## EGK_00864 – Hyaluronan/mRNA-binding protein domain-containing protein, Macaca mulatta

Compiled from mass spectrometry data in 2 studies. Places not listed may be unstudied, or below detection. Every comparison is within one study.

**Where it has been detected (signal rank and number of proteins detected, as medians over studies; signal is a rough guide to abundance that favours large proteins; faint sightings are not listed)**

thymus [rank 890 of 6800 (1 study)]
pancreas [rank 1000 of 5300 (1 study)]
duodenum [rank 1100 of 5900 (1 study)]
fallopian tube [rank 1200 of 6400 (1 study)]
ileocecum [rank 1200 of 5300 (1 study)]
cecum [rank 1400 of 6500 (1 study)]
liver [rank 1600 of 4900 (1 study)]
frontal pole [rank 2100 of 6000 (1 study)]
superior temporal gyrus [rank 2100 of 6000 (1 study)]
adrenal gland [rank 2300 of 7100 (1 study)]
ovary [rank 1900 of 4400 (1 study)]
heart [rank 1600 of 3300 (1 study)]
carotid artery [rank 1900 of 4500 (1 study)]
supramarginal gyrus [rank 2300 of 6200 (1 study)]
hypothalamus [rank 2800 of 6100 (1 study)]

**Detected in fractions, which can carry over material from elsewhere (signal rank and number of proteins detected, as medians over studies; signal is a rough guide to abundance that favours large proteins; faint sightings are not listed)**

prefrontal cortex, heat-stable fraction [rank 110 of 1200 (1 study)]